Acetyltransferase (SCO0222) in Streptomyces coelicolor

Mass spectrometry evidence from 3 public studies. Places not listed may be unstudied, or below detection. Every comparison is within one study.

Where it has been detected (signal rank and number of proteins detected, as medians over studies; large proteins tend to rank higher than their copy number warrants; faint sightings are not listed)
- cultured cells | no. 820 of 1800 (3 studies, 790 to 1100)

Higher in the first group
- strain 2H1I vs wild type [Streptomyces coelicolor colonies grown on SFM agar]: 2.6-fold (n=3)

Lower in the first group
- strain 9H1A vs wild type [Streptomyces coelicolor colonies grown on SFM agar]: quantified only in Wild type (n=3)